**Danio rerio COP9 signalosome complex subunit 8 (cops8)**

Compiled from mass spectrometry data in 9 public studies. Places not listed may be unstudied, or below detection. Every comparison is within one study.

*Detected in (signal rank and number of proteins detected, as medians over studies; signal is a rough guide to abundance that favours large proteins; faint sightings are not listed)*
  retina; #620 of 1300 (1 study)
  liver; #1600 of 5200 (1 study)
  sperm; #2200 of 4700 (1 study)
  PAC2 cells; #3000 of 6400 (1 study)
  embryo; #3100 of 5700 (2 studies, 1800 to 4400)
  ventricle; #3000 of 5000 (1 study)
  atrium; #3400 of 5300 (1 study)
  larval trunk; #3500 of 5700 (1 study)
  larva; #3700 of 6000 (1 study)

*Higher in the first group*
  zebrafish PAC2 embryonic cell line cultured cells | day 14 (stationary phase) vs day 8 (exponential phase) | 1.5× (n=4)